**YBX3 (CSDA protein) in Bos taurus**

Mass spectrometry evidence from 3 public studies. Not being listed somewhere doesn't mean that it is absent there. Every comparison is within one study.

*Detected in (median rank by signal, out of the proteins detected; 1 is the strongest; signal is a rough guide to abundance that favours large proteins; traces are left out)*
* MDBK cells  #660 of 3100 (1 study)
* MDBK cells (Bos taurus with Caprine alphaherpesvirus 1)  #700 of 3100 (1 study)
* rumen epithelium  #1800 of 3000 (1 study)
* granulosa cells  #2400 of 4100 (1 study)